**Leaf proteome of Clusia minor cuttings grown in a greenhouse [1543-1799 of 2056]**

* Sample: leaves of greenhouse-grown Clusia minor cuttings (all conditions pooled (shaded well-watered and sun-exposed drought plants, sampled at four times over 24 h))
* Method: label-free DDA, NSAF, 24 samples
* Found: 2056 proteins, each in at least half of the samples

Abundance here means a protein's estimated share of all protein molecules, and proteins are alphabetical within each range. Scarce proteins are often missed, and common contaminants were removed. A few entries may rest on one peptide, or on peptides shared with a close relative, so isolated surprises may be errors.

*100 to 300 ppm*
* Cmi0.g10814.t1 Germin-like protein 9-3
* Cmi0.g1098.t1 UDP-sulfoquinovose synthase, chloroplastic
* Cmi0.g11167.t1 ARM REPEAT PROTEIN INTERACTING WITH ABF2
* Cmi0.g11834.t1 1,4-alpha-glucan-branching enzyme 1, chloroplastic/amyloplastic
* Cmi0.g1275.t1 hypothetical protein
* Cmi0.g13635.t1 Dihydropyrimidinase
* Cmi0.g14515.t1 Universal stress protein PHOS34
* Cmi0.g14591.t1 Homogentisate 1,2-dioxygenase
* Cmi0.g14671.t1 ER membrane protein complex subunit 8/9 homolog
* Cmi0.g14775.t1 Probable protein disulfide-isomerase A6
* Cmi0.g15258.t1 Alpha-glucan phosphorylase, H isozyme
* Cmi0.g16074.t1 Importin subunit alpha-1b
* Cmi0.g16113.t1 Branched-chain-amino-acid aminotransferase-like protein 2
* Cmi0.g16285.t1 Mitochondrial-processing peptidase subunit alpha
* Cmi0.g17364.t1 hypothetical protein
* Cmi0.g17670.t1 Eukaryotic translation initiation factor 3 subunit D
* Cmi0.g19221.t1 Calnexin homolog
* Cmi0.g1923.t1 Glutathione S-transferase
* Cmi0.g19260.t1 Probable hydroxyacylglutathione hydrolase 2, chloroplastic
* Cmi0.g19261.t1 Protein TRIGALACTOSYLDIACYLGLYCEROL 2, chloroplastic
* Cmi0.g1998.t1 GDP-mannose 3,5-epimerase
* Cmi0.g20609.t1 Protein TRIGALACTOSYLDIACYLGLYCEROL 2, chloroplastic
* Cmi0.g20639.t1 Mitogen-activated protein kinase homolog NTF4
* Cmi0.g21731.t1 Rhodanese-like/PpiC domain-containing protein 12, chloroplastic
* Cmi0.g22264.t1 Methylmalonate-semialdehyde dehydrogenase [acylating], mitochondrial
* Cmi0.g23082.t1 Alcohol dehydrogenase 1
* Cmi0.g2491.t1 hypothetical protein
* Cmi0.g25282.t1 Violaxanthin de-epoxidase, chloroplastic
* Cmi0.g27122.t1 ATP-dependent Clp protease ATP-binding subunit CLPT2, chloroplastic
* Cmi0.g28830.t1 Carbamoyl-phosphate synthase small chain, chloroplastic
* Cmi0.g30166.t1 Putative UDP-rhamnose:rhamnosyltransferase 1
* Cmi0.g30433.t1 hypothetical protein
* Cmi0.g30723.t1 hypothetical protein
* Cmi0.g3177.t1 Probable zinc metalloprotease EGY2, chloroplastic
* Cmi0.g31903.t1 Zeaxanthin epoxidase, chloroplastic
* Cmi0.g31929.t1 Sulfite reductase 1 [ferredoxin], chloroplastic
* Cmi0.g32499.t1 V-type proton ATPase subunit E
* Cmi0.g32525.t1 hypothetical protein
* Cmi0.g33571.t1 NADPH-dependent aldehyde reductase-like protein, chloroplastic
* Cmi0.g34075.t1 Mitogen-activated protein kinase 4
* Cmi0.g34268.t1 Stachyose synthase
* Cmi0.g3428.t1 hypothetical protein
* Cmi0.g37838.t1 hypothetical protein
* Cmi0.g38266.t1 Mitochondrial phosphate carrier protein 3, mitochondrial
* Cmi0.g39196.t1 Nucleosome assembly protein 1
* Cmi0.g39205.t1 Thioredoxin-like 2-1, chloroplastic
* Cmi0.g4098.t1 DnaJ protein ERDJ3B
* Cmi0.g41200.t1 Heterogeneous nuclear ribonucleoprotein 1
* Cmi0.g41482.t1 Syntaxin-51
* Cmi0.g42233.t1 Thioredoxin-like protein HCF164, chloroplastic
* Cmi0.g42776.t1 Probable UDP-arabinopyranose mutase 5
* Cmi0.g43264.t1 Fasciclin-like arabinogalactan protein 8
* Cmi0.g43371.t1 26S proteasome regulatory subunit RPN13
* Cmi0.g43484.t1 Alpha-glucan water dikinase, chloroplastic
* Cmi0.g44009.t1 Formate--tetrahydrofolate ligase
* Cmi0.g44396.t1 GDSL esterase/lipase At5g45670
* Cmi0.g44947.t1 hypothetical protein
* Cmi0.g46388.t1 Temperature-induced lipocalin-1
* Cmi0.g46474.t1 Beta-glucosidase 11
* Cmi0.g47004.t1 Acidic endochitinase
* Cmi0.g47690.t1 Nuclear transcription factor Y subunit C-1
* Cmi0.g4829.t1 Betaine aldehyde dehydrogenase 1, chloroplastic
* Cmi0.g49356.t1 hypothetical protein
* Cmi0.g50052.t1 Apoptosis inhibitor 5-like protein API5
* Cmi0.g5211.t1 Thiol protease aleurain-like
* Cmi0.g52454.t1 Asparagine--tRNA ligase, cytoplasmic 1
* Cmi0.g52711.t1 Protein SGT1 homolog B
* Cmi0.g52883.t1 Polyprotein of EF-Ts, chloroplastic
* Cmi0.g53164.t1 Nuclear transport factor 2
* Cmi0.g53519.t1 Uricase-2 isozyme 2
* Cmi0.g54058.t1 Zeaxanthin epoxidase, chloroplastic
* Cmi0.g5446.t1 Argininosuccinate synthase, chloroplastic
* Cmi0.g54609.t1 ATP-dependent Clp protease proteolytic subunit 5, chloroplastic
* Cmi0.g54668.t1 hypothetical protein
* Cmi0.g55040.t1 Glutathione S-transferase L3
* Cmi0.g55924.t1 Carotenoid 9,10(9',10')-cleavage dioxygenase 1
* Cmi0.g56844.t1 Methyl-CpG-binding domain-containing protein 4
* Cmi0.g57153.t1 Developmentally-regulated G-protein 2
* Cmi0.g58102.t1 Transaldolase
* Cmi0.g6037.t1 Eukaryotic translation initiation factor 3 subunit H
* Cmi0.g61062.t1 Glutathione synthetase, chloroplastic
* Cmi0.g61144.t1 High mobility group B protein 1
* Cmi0.g63407.t1 Ycf3-interacting protein 1, chloroplastic
* Cmi0.g65591.t1 Serine hydroxymethyltransferase 3, chloroplastic
* Cmi0.g65739.t1 Oryzain alpha chain
* Cmi0.g65952.t1 Primary amine oxidase
* Cmi0.g66509.t1 DNA repair RAD52-like protein 2, chloroplastic
* Cmi0.g66561.t1 hypothetical protein
* Cmi0.g66999.t1 Protein STRICTOSIDINE SYNTHASE-LIKE 10
* Cmi0.g69535.t1 NADH dehydrogenase [ubiquinone] iron-sulfur protein 1, mitochondrial
* Cmi0.g7004.t1 Multiple organellar RNA editing factor 2, chloroplastic
* Cmi0.g71166.t1 Thiosulfate/3-mercaptopyruvate sulfurtransferase 1, mitochondrial
* Cmi0.g72686.t1 Ultraviolet-B receptor UVR8
* Cmi0.g72711.t1 hypothetical protein
* Cmi0.g72769.t1 ATP-dependent zinc metalloprotease FTSH 6, chloroplastic
* Cmi0.g74409.t1 Peptidyl-prolyl cis-trans isomerase FKBP16-4, chloroplastic
* Cmi0.g74846.t1 hypothetical protein
* Cmi0.g76708.t1 Calreticulin
* Cmi0.g79150.t1 hypothetical protein
* Cmi0.g80992.t1 Polyphenol oxidase, chloroplastic
* Cmi0.g83998.t1 40S ribosomal protein S12
* Cmi0.g87159.t1 RuvB-like protein 1
* Cmi0.g89668.t1 hypothetical protein
* Cmi0.g94961.t1 Polyprotein of EF-Ts, chloroplastic
* Cmi0.g95828.t1 60S ribosomal protein L7a-2
* Cmi0.g96544.t1 ATP-dependent zinc metalloprotease FTSH 6, chloroplastic
* Cmi0.g98473.t1 DNA-directed RNA polymerases II, IV and V subunit 3
* Cmi0.g9879.t1 1-(5-phosphoribosyl)-5-[(5-phosphoribosylamino)methylideneamino] imidazole-4-carboxamide isomerase, chloroplastic
* Cmi0.g99053.t1 Acetylglutamate kinase, chloroplastic
* Cmi0.g9958.t1 hypothetical protein

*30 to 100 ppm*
* Cmi0.g10073.t1 hypothetical protein
* Cmi0.g10705.t1 Bifunctional L-3-cyanoalanine synthase/cysteine synthase D1
* Cmi0.g11252.t1 Synaptotagmin-2
* Cmi0.g12908.t1 Pectinesterase/pectinesterase inhibitor
* Cmi0.g12990.t1 hypothetical protein
* Cmi0.g13109.t1 Basic secretory protease
* Cmi0.g13252.t1 hypothetical protein
* Cmi0.g13574.t1 Reticulon-like protein B2
* Cmi0.g13794.t1 Monocopper oxidase-like protein SKS1
* Cmi0.g14722.t1 Protochlorophyllide reductase, chloroplastic
* Cmi0.g14823.t1 Pto-interacting protein 1
* Cmi0.g15109.t1 Beta-glucosidase 10
* Cmi0.g16630.t1 Peptide methionine sulfoxide reductase B2, chloroplastic
* Cmi0.g1701.t1 hypothetical protein
* Cmi0.g17833.t1 Probable galactinol--sucrose galactosyltransferase 2
* Cmi0.g18337.t1 hypothetical protein
* Cmi0.g18565.t1 Calmodulin-binding protein 60 B
* Cmi0.g19848.t1 UBP1-associated protein 2C
* Cmi0.g19907.t1 Thioredoxin X, chloroplastic
* Cmi0.g20445.t1 30S ribosomal protein S20, chloroplastic
* Cmi0.g20838.t2 Beta-glucosidase 17
* Cmi0.g21082.t1 Monodehydroascorbate reductase 4, peroxisomal
* Cmi0.g21122.t1 Photosystem I assembly factor PSA3, chloroplastic
* Cmi0.g21152.t1 ATP-citrate synthase alpha chain protein 1
* Cmi0.g2125.t1 Alpha-glucosidase
* Cmi0.g21288.t1 Acyl-coenzyme A thioesterase 4, mitochondrial
* Cmi0.g21470.t1 Signal recognition particle 43 kDa protein, chloroplastic
* Cmi0.g21572.t1 Thaumatin-like protein
* Cmi0.g21839.t1 Obg-like ATPase 1
* Cmi0.g23009.t1 Plant intracellular Ras-group-related LRR protein 9
* Cmi0.g2307.t1 Polyadenylate-binding protein 2
* Cmi0.g24264.t1 Allene oxide synthase 1, chloroplastic
* Cmi0.g24590.t1 Hexokinase-1
* Cmi0.g25591.t1 T-complex protein 1 subunit epsilon
* Cmi0.g25632.t1 Alpha-soluble NSF attachment protein 2
* Cmi0.g26559.t1 Polypyrimidine tract-binding protein homolog 3
* Cmi0.g2713.t1 Transmembrane emp24 domain-containing protein p24beta2
* Cmi0.g27199.t1 Multicopper oxidase LPR2
* Cmi0.g27626.t1 Glutamate--cysteine ligase, chloroplastic
* Cmi0.g28039.t2 Inactive glucose-6-phosphate 1-dehydrogenase 4, chloroplastic
* Cmi0.g28210.t1 Carbonic anhydrase, chloroplastic
* Cmi0.g29893.t1 Elongation factor 1-alpha
* Cmi0.g3006.t1 Homocysteine S-methyltransferase 3
* Cmi0.g32336.t1 hypothetical protein
* Cmi0.g34215.t1 Probable polygalacturonase
* Cmi0.g34285.t1 Probable glutamyl endopeptidase, chloroplastic
* Cmi0.g34604.t1 Bifunctional UDP-glucose 4-epimerase and UDP-xylose 4-epimerase 1
* Cmi0.g34650.t1 Enoyl-[acyl-carrier-protein] reductase, mitochondrial
* Cmi0.g34867.t1 Proline--tRNA ligase, cytoplasmic
* Cmi0.g35231.t1 Geranylgeranyl pyrophosphate synthase, chloroplastic
* Cmi0.g35303.t1 Phosphoinositide phospholipase C 2
* Cmi0.g36782.t1 Cysteine proteinase RD21A
* Cmi0.g38915.t1 Serine carboxypeptidase-like 50
* Cmi0.g38927.t1 hypothetical protein
* Cmi0.g39701.t1 Branched-chain amino acid aminotransferase 2, chloroplastic
* Cmi0.g39712.t1 Protein SUPPRESSOR OF K(+) TRANSPORT GROWTH DEFECT 1
* Cmi0.g40666.t1 Serine/threonine-protein kinase STY17
* Cmi0.g4072.t1 Monothiol glutaredoxin-S17
* Cmi0.g40730.t1 ATP sulfurylase 2
* Cmi0.g4122.t1 Non-classical arabinogalactan protein 31
* Cmi0.g41498.t1 Loganic acid O-methyltransferase
* Cmi0.g41612.t1 Ubiquitin receptor RAD23c
* Cmi0.g42129.t1 UDP-glucuronic acid decarboxylase 5
* Cmi0.g42677.t1 hypothetical protein
* Cmi0.g43133.t1 Probable inactive purple acid phosphatase 1
* Cmi0.g43243.t1
* Cmi0.g44714.t1 29 kDa ribonucleoprotein A, chloroplastic
* Cmi0.g44916.t1 Organellar oligopeptidase A, chloroplastic/mitochondrial
* Cmi0.g45484.t1 Beta-hexosaminidase 1
* Cmi0.g45645.t1 hypothetical protein
* Cmi0.g46063.t1 Cytochrome b561 and DOMON domain-containing protein At3g25290
* Cmi0.g46662.t1 Ycf3-interacting protein 1, chloroplastic
* Cmi0.g47356.t1 TOM1-like protein 1
* Cmi0.g47435.t1 Uncharacterized protein At4g13200, chloroplastic
* Cmi0.g4798.t1 ATPase 11, plasma membrane-type
* Cmi0.g48398.t1 Glucan endo-1,3-beta-glucosidase
* Cmi0.g48531.t1 Rhodanese-like domain-containing protein 14, chloroplastic
* Cmi0.g49005.t1 L-galactose dehydrogenase
* Cmi0.g49063.t1 hypothetical protein
* Cmi0.g49232.t1 Glucose-6-phosphate 1-dehydrogenase 6, cytoplasmic
* Cmi0.g49710.t1 Polyadenylate-binding protein 8
* Cmi0.g50386.t1 Ribose-phosphate pyrophosphokinase 4
* Cmi0.g51482.t1 Probable serine protease EDA2
* Cmi0.g51859.t1 Mitochondrial outer membrane import complex protein METAXIN
* Cmi0.g53463.t1 Phosphoglucan phosphatase DSP4, amyloplastic
* Cmi0.g53629.t1 Putative 12-oxophytodienoate reductase 11
* Cmi0.g54307.t1 29 kDa ribonucleoprotein A, chloroplastic
* Cmi0.g56596.t1 hypothetical protein
* Cmi0.g56599.t1 Glycerol kinase
* Cmi0.g56963.t1 Probable 2-oxoglutarate-dependent dioxygenase AOP1.2
* Cmi0.g57305.t1 Protein SUPPRESSOR OF K(+) TRANSPORT GROWTH DEFECT 1
* Cmi0.g57892.t1 1-deoxy-D-xylulose 5-phosphate reductoisomerase, chloroplastic
* Cmi0.g58436.t1 Uncharacterized protein At3g52155, chloroplastic
* Cmi0.g59407.t1 hypothetical protein
* Cmi0.g59778.t1 Elongation factor 1-gamma 2
* Cmi0.g60348.t1 Aldehyde dehydrogenase 1
* Cmi0.g61498.t1 3-isopropylmalate dehydratase small subunit 1
* Cmi0.g61683.t1 DnaJ protein ERDJ3B
* Cmi0.g6217.t1 Probable 2-carboxy-D-arabinitol-1-phosphatase
* Cmi0.g62452.t1 Enoyl-[acyl-carrier-protein] reductase, mitochondrial
* Cmi0.g62998.t1 Protein IN CHLOROPLAST ATPASE BIOGENESIS, chloroplastic
* Cmi0.g63615.t1 hypothetical protein
* Cmi0.g64041.t1 Proline--tRNA ligase, chloroplastic/mitochondrial
* Cmi0.g65174.t1 Homeobox protein knotted-1-like 3
* Cmi0.g67048.t1 Eukaryotic translation initiation factor 6-2
* Cmi0.g69916.t2 Copper chaperone for superoxide dismutase, chloroplastic/cytosolic
* Cmi0.g70870.t1 Aspartyl protease family protein At5g10770
* Cmi0.g70874.t1 Protein TIC 55, chloroplastic
* Cmi0.g71725.t1 Ubiquitin-activating enzyme E1 2
* Cmi0.g72578.t1 2-hydroxyacyl-CoA lyase
* Cmi0.g72928.t1 protein SLOW GREEN 1, chloroplastic
* Cmi0.g73333.t1 Triose phosphate/phosphate translocator TPT, chloroplastic
* Cmi0.g7417.t1 Calcium-dependent lipid-binding protein
* Cmi0.g76744.t1 PsbP domain-containing protein 7, chloroplastic
* Cmi0.g76755.t1 Protein AUXIN RESPONSE 4
* Cmi0.g76761.t1 Mitochondrial Rho GTPase 1
* Cmi0.g77080.t1 Dihydrolipoyllysine-residue acetyltransferase component 1 of pyruvate dehydrogenase complex, mitochondrial
* Cmi0.g7749.t1 Chaperonin CPN60-2, mitochondrial
* Cmi0.g78401.t1 3-ketoacyl-CoA thiolase 2, peroxisomal
* Cmi0.g78670.t1 Sulfite oxidase
* Cmi0.g79166.t1 ATP-citrate synthase alpha chain protein 2
* Cmi0.g79318.t1 Aspartyl protease family protein At5g10770
* Cmi0.g80565.t1 ATP synthase subunit a, chloroplastic
* Cmi0.g80728.t1 Subtilisin-like protease SBT1.7
* Cmi0.g80905.t1 Cytochrome c oxidase subunit 2
* Cmi0.g82436.t1 Serine--tRNA ligase
* Cmi0.g82544.t1 Universal stress protein PHOS32
* Cmi0.g83100.t1 Indole-3-glycerol phosphate synthase, chloroplastic
* Cmi0.g8409.t1 Pectin acetylesterase 11
* Cmi0.g84184.t1 Translocase of chloroplast 159, chloroplastic
* Cmi0.g84497.t1 Probable glutamyl endopeptidase, chloroplastic
* Cmi0.g8612.t1 Nuclear pore complex protein NUP43
* Cmi0.g87567.t1 Peroxisomal (S)-2-hydroxy-acid oxidase GLO5
* Cmi0.g88053.t1 22.7 kDa class IV heat shock protein
* Cmi0.g90479.t1 Thioredoxin reductase 2
* Cmi0.g92202.t1 26S proteasome non-ATPase regulatory subunit 4 homolog
* Cmi0.g92223.t1 Translocon-associated protein subunit alpha
* Cmi0.g93079.t1 Phospholipid hydroperoxide glutathione peroxidase, chloroplastic
* Cmi0.g9313.t1 Chorismate mutase 2
* Cmi0.g93253.t1 ATP-dependent Clp protease proteolytic subunit-related protein 3, chloroplastic
* Cmi0.g94265.t1 Electron transfer flavoprotein subunit alpha, mitochondrial
* Cmi0.g95456.t1 Reactive Intermediate Deaminase A, chloroplastic
* Cmi0.g96850.t1 Dihydrolipoyl dehydrogenase 1, chloroplastic
* Cmi0.g97922.t1 Probable LRR receptor-like serine/threonine-protein kinase At1g06840
* Cmi0.g98758.t1 Vacuolar protein sorting-associated protein 32 homolog 2
* Cmi0.g98943.t1 Leucine aminopeptidase
* Cmi0.g99059.t1 Protoporphyrinogen oxidase 1, chloroplastic